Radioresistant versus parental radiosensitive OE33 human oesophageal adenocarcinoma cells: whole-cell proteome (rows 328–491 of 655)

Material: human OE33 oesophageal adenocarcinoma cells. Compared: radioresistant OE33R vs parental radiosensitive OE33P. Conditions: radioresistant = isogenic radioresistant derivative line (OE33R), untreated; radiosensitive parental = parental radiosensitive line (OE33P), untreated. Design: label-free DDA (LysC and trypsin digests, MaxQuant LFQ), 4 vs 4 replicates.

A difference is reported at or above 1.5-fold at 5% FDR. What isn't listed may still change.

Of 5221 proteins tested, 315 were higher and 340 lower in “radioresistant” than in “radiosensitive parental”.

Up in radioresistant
{"gene": "VPS13C", "accession": "Q709C8", "protein name": "Intermembrane lipid transfer protein VPS13C", "factor": "1.7×", "consistent replicates": "4/4", "q": 0.0002}
{"gene": "S100P", "accession": "P25815", "protein name": "Protein S100-P", "factor": "1.7×", "consistent replicates": "4/4", "q": 0.03}
{"gene": "TMEM68", "accession": "Q96MH6", "protein name": "DGAT1/2-independent enzyme synthesizing storage lipids", "factor": "1.7×", "consistent replicates": "3/3", "q": 0.007}
{"gene": "NEK9", "accession": "Q8TD19", "protein name": "Serine/threonine-protein kinase Nek9", "factor": "1.7×", "consistent replicates": "4/4", "q": 0.001}
{"gene": "NCOR2", "accession": "Q9Y618", "protein name": "Nuclear receptor corepressor 2", "factor": "1.7×", "consistent replicates": "4/4", "q": 0.0001}
{"gene": "RBMXL1", "accession": "Q96E39", "protein name": "RNA binding motif protein, X-linked-like-1", "factor": "1.7×", "consistent replicates": "4/4", "q": 0.01}
{"gene": "ARRB1", "accession": "P49407", "protein name": "Beta-arrestin-1", "factor": "1.7×", "consistent replicates": "4/4", "q": 0.002}
{"gene": "DDT/DDTL", "accession": "P30046", "protein name": "D-dopachrome decarboxylase", "factor": "1.7×", "consistent replicates": "4/4", "q": 0.0004}
{"gene": "OS9", "accession": "Q13438", "protein name": "Protein OS-9", "factor": "1.7×", "consistent replicates": "4/4", "q": 0.0004}
{"gene": "POP1", "accession": "Q99575", "protein name": "Ribonucleases P/MRP protein subunit POP1", "factor": "1.7×", "consistent replicates": "4/4", "q": "9e-05"}
{"gene": "ZNF217", "accession": "O75362", "protein name": "Zinc finger protein 217", "factor": "1.7×", "consistent replicates": "4/4", "q": 0.0008}
{"gene": "DFFA", "accession": "O00273", "protein name": "DNA fragmentation factor subunit alpha", "factor": "1.7×", "consistent replicates": "4/4", "q": 0.0004}
{"gene": "ACAD11", "accession": "Q709F0", "protein name": "Acyl-CoA dehydrogenase family member 11", "factor": "1.7×", "consistent replicates": "4/4", "q": 0.02}
{"gene": "OTUD4", "accession": "Q01804", "protein name": "OTU domain-containing protein 4", "factor": "1.7×", "consistent replicates": "4/4", "q": 0.03}
{"gene": "AFG2A", "accession": "Q8NB90", "protein name": "ATPase family gene 2 protein homolog A", "factor": "1.7×", "consistent replicates": "4/4", "q": 0.0005}
{"gene": "PDHX", "accession": "O00330", "protein name": "Pyruvate dehydrogenase protein X component, mitochondrial", "factor": "1.7×", "consistent replicates": "4/4", "q": 0.002}
{"gene": "PCYT2", "accession": "Q99447", "protein name": "Ethanolamine-phosphate cytidylyltransferase", "factor": "1.7×", "consistent replicates": "4/4", "q": 0.0005}
{"gene": "CYB5R1", "accession": "Q9UHQ9", "protein name": "NADH-cytochrome b5 reductase 1", "factor": "1.7×", "consistent replicates": "4/4", "q": 0.002}
{"gene": "MICU2", "accession": "Q8IYU8", "protein name": "Calcium uptake protein 2, mitochondrial", "factor": "1.7×", "consistent replicates": "3/3", "q": 0.02}
{"gene": "COG3", "accession": "Q96JB2", "protein name": "Conserved oligomeric Golgi complex subunit 3", "factor": "1.7×", "consistent replicates": "4/4", "q": 0.005}
{"gene": "FBLL1", "accession": "A6NHQ2", "protein name": "RNA 2'-O-methyltransferase FBLL1", "factor": "1.7×", "consistent replicates": "4/4", "q": 0.001}
{"gene": "ATXN10", "accession": "Q9UBB4", "protein name": "Ataxin-10", "factor": "1.6×", "consistent replicates": "4/4", "q": "5e-05"}
{"gene": "MDK", "accession": "P21741", "protein name": "Midkine", "factor": "1.6×", "consistent replicates": "4/4", "q": 0.01}
{"gene": "MZT2A/MZT2B", "accession": "Q6P582", "protein name": "Mitotic-spindle organizing protein 2A", "factor": "1.6×", "consistent replicates": "3/3", "q": 0.03}
{"gene": "TRMT2A", "accession": "Q8IZ69", "protein name": "tRNA (uracil-5-)-methyltransferase homolog A", "factor": "1.6×", "consistent replicates": "4/4", "q": 0.0007}
{"gene": "NAT10", "accession": "Q9H0A0", "protein name": "RNA cytidine acetyltransferase", "factor": "1.6×", "consistent replicates": "4/4", "q": "7e-06"}
{"gene": "MRPS33", "accession": "Q9Y291", "protein name": "Small ribosomal subunit protein mS33", "factor": "1.6×", "consistent replicates": "4/4", "q": 0.003}
{"gene": "METTL1", "accession": "Q9UBP6", "protein name": "tRNA (guanine-N(7)-)-methyltransferase", "factor": "1.6×", "consistent replicates": "4/4", "q": 0.003}
{"gene": "EREG", "accession": "O14944", "protein name": "Proepiregulin", "factor": "1.6×", "consistent replicates": "3/3", "q": 0.003}
{"gene": "UAP1L1", "accession": "Q3KQV9", "protein name": "UDP-N-acetylhexosamine pyrophosphorylase-like protein 1", "factor": "1.6×", "consistent replicates": "4/4", "q": 0.002}
{"gene": "PITPNB", "accession": "P48739", "protein name": "Phosphatidylinositol transfer protein beta isoform", "factor": "1.6×", "consistent replicates": "4/4", "q": "9e-05"}
{"gene": "TBC1D4", "accession": "O60343", "protein name": "TBC1 domain family member 4", "factor": "1.6×", "consistent replicates": "3/3", "q": 0.03}
{"gene": "SENP3", "accession": "Q9H4L4", "protein name": "Sentrin-specific protease 3", "factor": "1.6×", "consistent replicates": "4/4", "q": 0.001}
{"gene": "CDYL", "accession": "Q9Y232", "protein name": "Chromodomain Y-like protein", "factor": "1.6×", "consistent replicates": "4/4", "q": 0.001}
{"gene": "TUBGCP6", "accession": "Q96RT7", "protein name": "Gamma-tubulin complex component 6", "factor": "1.6×", "consistent replicates": "4/4", "q": 0.01}
{"gene": "ZNF511", "accession": "Q8NB15", "protein name": "Zinc finger protein 511", "factor": "1.6×", "consistent replicates": "4/4", "q": 0.008}
{"gene": "GIT1", "accession": "Q9Y2X7", "protein name": "ARF GTPase-activating protein GIT1", "factor": "1.6×", "consistent replicates": "4/4", "q": 0.002}
{"gene": "PPP2R2A", "accession": "P63151", "protein name": "Serine/threonine-protein phosphatase 2A 55 kDa regulatory subunit B alpha isoform", "factor": "1.6×", "consistent replicates": "4/4", "q": 0.0001}
{"gene": "TFB2M", "accession": "Q9H5Q4", "protein name": "Dimethyladenosine transferase 2, mitochondrial", "factor": "1.6×", "consistent replicates": "4/4", "q": 0.005}
{"gene": "RBM7", "accession": "Q9Y580", "protein name": "RNA-binding protein 7", "factor": "1.6×", "consistent replicates": "4/4", "q": 0.02}
{"gene": "TTF2", "accession": "Q9UNY4", "protein name": "Transcription termination factor 2", "factor": "1.6×", "consistent replicates": "4/4", "q": 0.0003}
{"gene": "RIPK2", "accession": "O43353", "protein name": "Receptor-interacting serine/threonine-protein kinase 2", "factor": "1.6×", "consistent replicates": "4/4", "q": 0.01}
{"gene": "MYO18A", "accession": "Q92614", "protein name": "Unconventional myosin-XVIIIa", "factor": "1.6×", "consistent replicates": "4/4", "q": 0.0002}
{"gene": "EI24", "accession": "O14681", "protein name": "Etoposide-induced protein 2.4 homolog", "factor": "1.6×", "consistent replicates": "4/4", "q": 0.004}
{"gene": "ARHGAP29", "accession": "Q52LW3", "protein name": "Rho GTPase-activating protein 29", "factor": "1.6×", "consistent replicates": "4/4", "q": 0.0003}
{"gene": "RIOX2", "accession": "Q8IUF8", "protein name": "Ribosomal oxygenase 2", "factor": "1.6×", "consistent replicates": "4/4", "q": 0.001}
{"gene": "FOXK2", "accession": "Q01167", "protein name": "Forkhead box protein K2", "factor": "1.6×", "consistent replicates": "3/3", "q": 0.01}
{"gene": "ANKRD13A", "accession": "Q8IZ07", "protein name": "Ankyrin repeat domain-containing protein 13A", "factor": "1.6×", "consistent replicates": "4/4", "q": 0.001}
{"gene": "CKAP5", "accession": "Q14008", "protein name": "Cytoskeleton-associated protein 5", "factor": "1.6×", "consistent replicates": "4/4", "q": "2e-05"}
{"gene": "TM9SF2", "accession": "Q99805", "protein name": "Transmembrane 9 superfamily member 2", "factor": "1.6×", "consistent replicates": "4/4", "q": 0.003}
{"gene": "CYCS", "accession": "P99999", "protein name": "Cytochrome c", "factor": "1.6×", "consistent replicates": "4/4", "q": 0.003}
{"gene": "YARS1", "accession": "P54577", "protein name": "Tyrosine--tRNA ligase, cytoplasmic", "factor": "1.6×", "consistent replicates": "4/4", "q": "8e-05"}
{"gene": "CSRP1", "accession": "P21291", "protein name": "Cysteine and glycine-rich protein 1", "factor": "1.6×", "consistent replicates": "4/4", "q": 0.0004}
{"gene": "CDKN2AIPNL", "accession": "Q96HQ2", "protein name": "CDKN2AIP N-terminal-like protein", "factor": "1.6×", "consistent replicates": "3/3", "q": 0.03}
{"gene": "TMA16", "accession": "Q96EY4", "protein name": "Translation machinery-associated protein 16", "factor": "1.6×", "consistent replicates": "4/4", "q": 0.0004}
{"gene": "INPP5D", "accession": "Q92835", "protein name": "Phosphatidylinositol 3,4,5-trisphosphate 5-phosphatase 1", "factor": "1.6×", "consistent replicates": "4/4", "q": 0.004}
{"gene": "LGALS3BP", "accession": "Q08380", "protein name": "Galectin-3-binding protein", "factor": "1.6×", "consistent replicates": "4/4", "q": 0.001}
{"gene": "HYOU1", "accession": "Q9Y4L1", "protein name": "Hypoxia up-regulated protein 1", "factor": "1.6×", "consistent replicates": "4/4", "q": "8e-05"}
{"gene": "ESD", "accession": "P10768", "protein name": "S-formylglutathione hydrolase", "factor": "1.6×", "consistent replicates": "4/4", "q": 0.0001}
{"gene": "CASP4", "accession": "P49662", "protein name": "Caspase-4", "factor": "1.6×", "consistent replicates": "4/4", "q": 0.01}
{"gene": "ZNF593", "accession": "O00488", "protein name": "Zinc finger protein 593", "factor": "1.6×", "consistent replicates": "4/4", "q": 0.03}
{"gene": "MRPL10", "accession": "Q7Z7H8", "protein name": "Large ribosomal subunit protein uL10m", "factor": "1.6×", "consistent replicates": "4/4", "q": 0.0009}
{"gene": "ALDH7A1", "accession": "P49419", "protein name": "Alpha-aminoadipic semialdehyde dehydrogenase", "factor": "1.6×", "consistent replicates": "4/4", "q": 0.0007}
{"gene": "DDX60L", "accession": "Q5H9U9", "protein name": "Probable ATP-dependent RNA helicase DDX60-like", "factor": "1.6×", "consistent replicates": "4/4", "q": 0.004}
{"gene": "HMGB2", "accession": "P26583", "protein name": "High mobility group protein B2", "factor": "1.6×", "consistent replicates": "4/4", "q": 0.0002}
{"gene": "QTRT1", "accession": "Q9BXR0", "protein name": "Queuine tRNA-ribosyltransferase catalytic subunit 1", "factor": "1.6×", "consistent replicates": "4/4", "q": 0.009}
{"gene": "ANXA4", "accession": "P09525", "protein name": "Annexin A4", "factor": "1.6×", "consistent replicates": "4/4", "q": 0.0003}
{"gene": "NADK2", "accession": "Q4G0N4", "protein name": "NAD kinase 2, mitochondrial", "factor": "1.6×", "consistent replicates": "4/4", "q": 0.001}
{"gene": "ABCE1", "accession": "P61221", "protein name": "ATP-binding cassette sub-family E member 1", "factor": "1.6×", "consistent replicates": "4/4", "q": "5e-05"}
{"gene": "NUDT2", "accession": "P50583", "protein name": "Bis(5'-nucleosyl)-tetraphosphatase [asymmetrical]", "factor": "1.6×", "consistent replicates": "4/4", "q": 0.02}
{"gene": "BID", "accession": "P55957", "protein name": "BH3-interacting domain death agonist", "factor": "1.6×", "consistent replicates": "4/4", "q": 0.0009}
{"gene": "KRT18", "accession": "P05783", "protein name": "Keratin, type I cytoskeletal 18", "factor": "1.6×", "consistent replicates": "4/4", "q": "5e-05"}
{"gene": "PTDSS1", "accession": "P48651", "protein name": "Phosphatidylserine synthase 1", "factor": "1.6×", "consistent replicates": "4/4", "q": 0.005}
{"gene": "TRIM14", "accession": "Q14142", "protein name": "Tripartite motif-containing protein 14", "factor": "1.6×", "consistent replicates": "4/4", "q": 0.003}
{"gene": "TOR3A", "accession": "Q9H497", "protein name": "Torsin-3A", "factor": "1.6×", "consistent replicates": "3/3", "q": 0.04}
{"gene": "NUP58", "accession": "Q9BVL2", "protein name": "Nucleoporin p58/p45", "factor": "1.6×", "consistent replicates": "4/4", "q": 0.0006}
{"gene": "PCK2", "accession": "Q16822", "protein name": "Phosphoenolpyruvate carboxykinase [GTP], mitochondrial", "factor": "1.6×", "consistent replicates": "4/4", "q": 0.0007}
{"gene": "CLUH", "accession": "K7EIG1", "protein name": "Clustered mitochondria homolog", "factor": "1.6×", "consistent replicates": "4/4", "q": "9e-05"}
{"gene": "FYCO1", "accession": "Q9BQS8", "protein name": "FYVE and coiled-coil domain-containing protein 1", "factor": "1.6×", "consistent replicates": "4/4", "q": 0.02}
{"gene": "NADSYN1", "accession": "Q6IA69", "protein name": "Glutamine-dependent NAD(+) synthetase", "factor": "1.6×", "consistent replicates": "4/4", "q": 0.002}
{"gene": "IBA57", "accession": "Q5T440", "protein name": "Iron-sulfur cluster assembly factor IBA57, mitochondrial", "factor": "1.6×", "consistent replicates": "4/4", "q": 0.003}
{"gene": "B4DLN1", "accession": "B4DLN1", "protein name": "Mitochondrial dicarboxylate carrier", "factor": "1.6×", "consistent replicates": "4/4", "q": "9e-05"}

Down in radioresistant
{"gene": "HACD2", "accession": "Q6Y1H2", "protein": "Very-long-chain (3R)-3-hydroxyacyl-CoA dehydratase 2", "factor": "1.8×", "consistent replicates": "4/4", "q": 0.002}
{"gene": "EPM2AIP1", "accession": "Q7L775", "protein": "EPM2A-interacting protein 1", "factor": "1.8×", "consistent replicates": "4/4", "q": 0.001}
{"gene": "SLC12A9", "accession": "Q9BXP2", "protein": "Solute carrier family 12 member 9", "factor": "1.8×", "consistent replicates": "4/4", "q": 0.0003}
{"gene": "TNFAIP3", "accession": "P21580", "protein": "Tumor necrosis factor alpha-induced protein 3", "factor": "1.8×", "consistent replicates": "4/4", "q": 0.002}
{"gene": "RBBP9", "accession": "O75884", "protein": "Serine hydrolase RBBP9", "factor": "1.8×", "consistent replicates": "4/4", "q": 0.002}
{"gene": "SH3BGRL3", "accession": "Q9H299", "protein": "SH3 domain-binding glutamic acid-rich-like protein 3", "factor": "1.8×", "consistent replicates": "4/4", "q": 0.002}
{"gene": "PBXIP1", "accession": "Q96AQ6", "protein": "Pre-B-cell leukemia transcription factor-interacting protein 1", "factor": "1.8×", "consistent replicates": "4/4", "q": 0.0001}
{"gene": "GOLGA7", "accession": "Q7Z5G4", "protein": "Golgin subfamily A member 7", "factor": "1.8×", "consistent replicates": "4/4", "q": 0.03}
{"gene": "SYPL1", "accession": "C9JYN0", "protein": "Synaptophysin like 1", "factor": "1.8×", "consistent replicates": "4/4", "q": 0.004}
{"gene": "HPCAL1/HPCA", "accession": "P37235", "protein": "Hippocalcin-like protein 1", "factor": "1.8×", "consistent replicates": "4/4", "q": "6e-05"}
{"gene": "DECR1", "accession": "Q16698", "protein": "2,4-dienoyl-CoA reductase [(3E)-enoyl-CoA-producing], mitochondrial", "factor": "1.8×", "consistent replicates": "4/4", "q": 0.0002}
{"gene": "GPR108", "accession": "Q9NPR9", "protein": "Protein GPR108", "factor": "1.8×", "consistent replicates": "2/2", "q": 0.009}
{"gene": "ITGA2", "accession": "P17301", "protein": "Integrin alpha-2", "factor": "1.8×", "consistent replicates": "4/4", "q": "7e-06"}
{"gene": "PHIP", "accession": "Q8WWQ0", "protein": "PH-interacting protein", "factor": "1.8×", "consistent replicates": "4/4", "q": 0.0004}
{"gene": "CHMP1A", "accession": "Q9HD42", "protein": "Charged multivesicular body protein 1a", "factor": "1.8×", "consistent replicates": "4/4", "q": 0.0007}
{"gene": "PITRM1", "accession": "Q5JRX3", "protein": "Presequence protease, mitochondrial", "factor": "1.8×", "consistent replicates": "4/4", "q": "2e-05"}
{"gene": "ORC5", "accession": "O43913", "protein": "Origin recognition complex subunit 5", "factor": "1.8×", "consistent replicates": "4/4", "q": 0.002}
{"gene": "BOLA3", "accession": "Q53S33", "protein": "BolA-like protein 3", "factor": "1.7×", "consistent replicates": "3/3", "q": 0.01}
{"gene": "PDF", "accession": "Q9HBH1", "protein": "Peptide deformylase, mitochondrial", "factor": "1.7×", "consistent replicates": "4/4", "q": 0.0008}
{"gene": "RALB", "accession": "P11234", "protein": "Ras-related protein Ral-B", "factor": "1.7×", "consistent replicates": "4/4", "q": 0.001}
{"gene": "CWC25", "accession": "Q9NXE8", "protein": "Pre-mRNA-splicing factor CWC25 homolog", "factor": "1.7×", "consistent replicates": "4/4", "q": 0.0003}
{"gene": "LARP4B", "accession": "Q92615", "protein": "La-related protein 4B", "factor": "1.7×", "consistent replicates": "4/4", "q": 0.0002}
{"gene": "NDFIP1", "accession": "Q9BT67", "protein": "NEDD4 family-interacting protein 1", "factor": "1.7×", "consistent replicates": "4/4", "q": 0.0009}
{"gene": "VRK2", "accession": "Q86Y07", "protein": "Serine/threonine-protein kinase VRK2", "factor": "1.7×", "consistent replicates": "4/4", "q": 0.001}
{"gene": "IST1", "accession": "P53990", "protein": "IST1 homolog", "factor": "1.7×", "consistent replicates": "4/4", "q": 0.0002}
{"gene": "LAMB1", "accession": "P07942", "protein": "Laminin subunit beta-1", "factor": "1.7×", "consistent replicates": "4/4", "q": "3e-05"}
{"gene": "PEX1", "accession": "O43933", "protein": "Peroxisomal ATPase PEX1", "factor": "1.7×", "consistent replicates": "4/4", "q": 0.001}
{"gene": "ACSL5", "accession": "Q9ULC5", "protein": "Long-chain-fatty-acid--CoA ligase 5", "factor": "1.7×", "consistent replicates": "4/4", "q": "9e-06"}
{"gene": "P3H1", "accession": "Q32P28", "protein": "Prolyl 3-hydroxylase 1", "factor": "1.7×", "consistent replicates": "2/2", "q": 0.02}
{"gene": "CCNL1", "accession": "Q9UK58", "protein": "Cyclin-L1", "factor": "1.7×", "consistent replicates": "4/4", "q": 0.005}
{"gene": "AP4M1", "accession": "O00189", "protein": "AP-4 complex subunit mu-1", "factor": "1.7×", "consistent replicates": "3/3", "q": 0.001}
{"gene": "PARP9", "accession": "Q8IXQ6", "protein": "Protein mono-ADP-ribosyltransferase PARP9", "factor": "1.7×", "consistent replicates": "4/4", "q": 0.004}
{"gene": "WDR37", "accession": "Q9Y2I8", "protein": "WD repeat-containing protein 37", "factor": "1.7×", "consistent replicates": "3/3", "q": 0.03}
{"gene": "BIN3", "accession": "Q9NQY0", "protein": "Bridging integrator 3", "factor": "1.7×", "consistent replicates": "4/4", "q": 0.005}
{"gene": "GYG1", "accession": "P46976", "protein": "Glycogenin-1", "factor": "1.7×", "consistent replicates": "4/4", "q": "8e-05"}
{"gene": "SLC35F6", "accession": "Q8N357", "protein": "Solute carrier family 35 member F6", "factor": "1.7×", "consistent replicates": "4/4", "q": 0.002}
{"gene": "REEP5", "accession": "Q00765", "protein": "Receptor expression-enhancing protein 5", "factor": "1.7×", "consistent replicates": "4/4", "q": 0.0009}
{"gene": "FAR2", "accession": "Q96K12", "protein": "Fatty acyl-CoA reductase 2", "factor": "1.7×", "consistent replicates": "2/2", "q": 0.03}
{"gene": "MTAP", "accession": "Q13126", "protein": "S-methyl-5'-thioadenosine phosphorylase", "factor": "1.7×", "consistent replicates": "4/4", "q": "2e-05"}
{"gene": "S100A4", "accession": "P26447", "protein": "Protein S100-A4", "factor": "1.7×", "consistent replicates": "4/4", "q": 0.01}
{"gene": "MBOAT2", "accession": "Q6ZWT7", "protein": "Membrane-bound glycerophospholipid O-acyltransferase 2", "factor": "1.7×", "consistent replicates": "4/4", "q": 0.001}
{"gene": "TTN", "accession": "Q8WZ42", "protein": "Titin", "factor": "1.7×", "consistent replicates": "4/4", "q": 0.001}
{"gene": "SLC27A4", "accession": "Q6P1M0", "protein": "Long-chain fatty acid transport protein 4", "factor": "1.7×", "consistent replicates": "4/4", "q": 0.0001}
{"gene": "VPS4A", "accession": "Q9UN37", "protein": "Vacuolar protein sorting-associated protein 4A", "factor": "1.7×", "consistent replicates": "4/4", "q": 0.0004}
{"gene": "ASAP1", "accession": "Q9ULH1", "protein": "Arf-GAP with SH3 domain, ANK repeat and PH domain-containing protein 1", "factor": "1.7×", "consistent replicates": "4/4", "q": 0.01}
{"gene": "DDAH2", "accession": "O95865", "protein": "Putative hydrolase DDAH2", "factor": "1.7×", "consistent replicates": "4/4", "q": 0.006}
{"gene": "ORC3", "accession": "Q9UBD5", "protein": "Origin recognition complex subunit 3", "factor": "1.7×", "consistent replicates": "4/4", "q": 0.0002}
{"gene": "TGOLN2", "accession": "O43493", "protein": "Trans-Golgi network integral membrane protein 2", "factor": "1.7×", "consistent replicates": "4/4", "q": 0.002}
{"gene": "PLSCR1", "accession": "O15162", "protein": "Phospholipid scramblase 1", "factor": "1.7×", "consistent replicates": "4/4", "q": 0.0001}
{"gene": "PPP1R35", "accession": "Q8TAP8", "protein": "Protein phosphatase 1 regulatory subunit 35", "factor": "1.7×", "consistent replicates": "4/4", "q": 0.002}
{"gene": "FOCAD", "accession": "Q5VW36", "protein": "Focadhesin", "factor": "1.7×", "consistent replicates": "4/4", "q": 0.005}
{"gene": "FBXL20", "accession": "Q96IG2", "protein": "F-box/LRR-repeat protein 20", "factor": "1.7×", "consistent replicates": "3/3", "q": 0.02}
{"gene": "PDPR", "accession": "Q8NCN5", "protein": "Pyruvate dehydrogenase phosphatase regulatory subunit, mitochondrial", "factor": "1.7×", "consistent replicates": "4/4", "q": 0.0008}
{"gene": "RAP2B", "accession": "P61225", "protein": "Ras-related protein Rap-2b", "factor": "1.7×", "consistent replicates": "4/4", "q": "8e-05"}
{"gene": "ITGB5", "accession": "P18084", "protein": "Integrin beta-5", "factor": "1.7×", "consistent replicates": "4/4", "q": 0.005}
{"gene": "SEC23A", "accession": "Q15436", "protein": "Protein transport protein Sec23A", "factor": "1.7×", "consistent replicates": "4/4", "q": 0.0001}
{"gene": "IGSF3", "accession": "O75054", "protein": "Immunoglobulin superfamily member 3", "factor": "1.7×", "consistent replicates": "4/4", "q": 0.01}
{"gene": "XRN1", "accession": "Q8IZH2", "protein": "5'-3' exoribonuclease 1", "factor": "1.7×", "consistent replicates": "4/4", "q": 0.005}
{"gene": "MTA3", "accession": "Q9BTC8", "protein": "Metastasis-associated protein MTA3", "factor": "1.7×", "consistent replicates": "4/4", "q": 0.006}
{"gene": "SPINT2", "accession": "O43291", "protein": "Kunitz-type protease inhibitor 2", "factor": "1.7×", "consistent replicates": "4/4", "q": 0.0007}
{"gene": "CGAS", "accession": "Q8N884", "protein": "Cyclic GMP-AMP synthase", "factor": "1.7×", "consistent replicates": "4/4", "q": 0.001}
{"gene": "ETHE1", "accession": "O95571", "protein": "Persulfide dioxygenase ETHE1, mitochondrial", "factor": "1.7×", "consistent replicates": "4/4", "q": 0.002}
{"gene": "COX17", "accession": "Q14061", "protein": "Cytochrome c oxidase copper chaperone", "factor": "1.7×", "consistent replicates": "4/4", "q": 0.002}
{"gene": "TMEM30A", "accession": "Q9NV96", "protein": "Cell cycle control protein 50A", "factor": "1.6×", "consistent replicates": "4/4", "q": 0.0003}
{"gene": "LMAN2L", "accession": "Q9H0V9", "protein": "VIP36-like protein", "factor": "1.6×", "consistent replicates": "3/3", "q": 0.007}
{"gene": "TES", "accession": "Q9UGI8", "protein": "Testin", "factor": "1.6×", "consistent replicates": "4/4", "q": "5e-05"}
{"gene": "NME4", "accession": "O00746", "protein": "Nucleoside diphosphate kinase, mitochondrial", "factor": "1.6×", "consistent replicates": "3/3", "q": 0.002}
{"gene": "STMN1", "accession": "P16949", "protein": "Stathmin", "factor": "1.6×", "consistent replicates": "4/4", "q": 0.02}
{"gene": "ERBB2", "accession": "P04626", "protein": "Receptor tyrosine-protein kinase erbB-2", "factor": "1.6×", "consistent replicates": "4/4", "q": "5e-06"}
{"gene": "RFWD3", "accession": "Q6PCD5", "protein": "E3 ubiquitin-protein ligase RFWD3", "factor": "1.6×", "consistent replicates": "2/2", "q": 0.01}
{"gene": "STEAP1", "accession": "Q9UHE8", "protein": "STEAP1 protein", "factor": "1.6×", "consistent replicates": "4/4", "q": "4e-05"}
{"gene": "SLC25A12", "accession": "O75746", "protein": "Electrogenic aspartate/glutamate antiporter SLC25A12, mitochondrial", "factor": "1.6×", "consistent replicates": "4/4", "q": 0.001}
{"gene": "TYMS", "accession": "P04818", "protein": "Thymidylate synthase", "factor": "1.6×", "consistent replicates": "4/4", "q": 0.0004}
{"gene": "NSMCE2", "accession": "Q96MF7", "protein": "E3 SUMO-protein ligase NSE2", "factor": "1.6×", "consistent replicates": "4/4", "q": 0.05}
{"gene": "NEK7", "accession": "Q8TDX7", "protein": "Serine/threonine-protein kinase Nek7", "factor": "1.6×", "consistent replicates": "4/4", "q": 0.005}
{"gene": "STT3B", "accession": "Q8TCJ2", "protein": "Dolichyl-diphosphooligosaccharide--protein glycosyltransferase subunit STT3B", "factor": "1.6×", "consistent replicates": "4/4", "q": 0.0003}
{"gene": "HUWE1", "accession": "Q7Z6Z7", "protein": "E3 ubiquitin-protein ligase HUWE1", "factor": "1.6×", "consistent replicates": "4/4", "q": "8e-06"}
{"gene": "PTGR3", "accession": "Q8N4Q0", "protein": "Prostaglandin reductase 3", "factor": "1.6×", "consistent replicates": "4/4", "q": 0.001}
{"gene": "GPC1", "accession": "P35052", "protein": "Glypican-1", "factor": "1.6×", "consistent replicates": "4/4", "q": "9e-05"}
{"gene": "CHMP3", "accession": "Q9Y3E7", "protein": "Charged multivesicular body protein 3", "factor": "1.6×", "consistent replicates": "4/4", "q": 0.02}
{"gene": "MYO9B", "accession": "Q13459", "protein": "Unconventional myosin-IXb", "factor": "1.6×", "consistent replicates": "4/4", "q": 0.0007}
{"gene": "CMC2", "accession": "Q9NRP2", "protein": "COX assembly mitochondrial protein 2 homolog", "factor": "1.6×", "consistent replicates": "4/4", "q": 0.01}